**BT_1841 (Neutral zinc metallopeptidase) in Bacteroides thetaiotaomicron**

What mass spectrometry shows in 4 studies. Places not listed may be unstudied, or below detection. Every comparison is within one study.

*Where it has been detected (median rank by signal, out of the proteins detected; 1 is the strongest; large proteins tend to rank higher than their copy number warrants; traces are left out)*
cultured cells; rank 1000 of 1900 (3 studies, 960 to 1200)

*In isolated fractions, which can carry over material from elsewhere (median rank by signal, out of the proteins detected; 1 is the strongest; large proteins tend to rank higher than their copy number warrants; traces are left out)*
cultured cells, membranes; rank 480 of 3200 (1 study)

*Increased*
rokA (glucokinase) deletion vs wild type, in whole cells of Bacteroides thetaiotaomicron VPI-5482: 1.6× (n=5)

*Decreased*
ppGpp0 in rokA deletion vs rokA deletion alone, in whole cells of Bacteroides thetaiotaomicron VPI-5482: 1.5× (n=5)